**BT_4563 (Calcium-binding protein P) in Bacteroides thetaiotaomicron**

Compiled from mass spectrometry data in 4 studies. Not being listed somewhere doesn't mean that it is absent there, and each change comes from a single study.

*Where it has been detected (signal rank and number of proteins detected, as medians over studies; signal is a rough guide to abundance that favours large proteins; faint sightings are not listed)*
• cultured cells: #1000 of 1900 (2 studies, 770 to 1300)
• cultured cells (Bacteroides thetaiotaomicron with Agathobacter rectalis): #1300 of 2000 (1 study)

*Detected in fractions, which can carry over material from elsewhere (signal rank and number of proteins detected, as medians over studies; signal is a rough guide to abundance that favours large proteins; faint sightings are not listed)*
• cultured cells, membranes: #280 of 3200 (1 study)
• cultured cells, outer membrane vesicles: #180 of 760 (1 study)

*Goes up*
• glucose-6-phosphate dehydrogenase (BT1221) deletion vs wild type, in outer membrane vesicles from cultures of Bacteroides thetaiotaomicron VPI-5482: 2.2-fold (n=5)

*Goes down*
• egg-white protein vs glucose as sole carbon source, in Bacteroides thetaiotaomicron VPI-5482 cultures in minimal medium: 3.7-fold (n=3)
• soy protein vs glucose as sole carbon source, in Bacteroides thetaiotaomicron VPI-5482 cultures in minimal medium: 2.4-fold (n=3)
• egg-white protein vs yeast protein as sole carbon source, in Bacteroides thetaiotaomicron VPI-5482 cultures in minimal medium: 2.6-fold (n=4)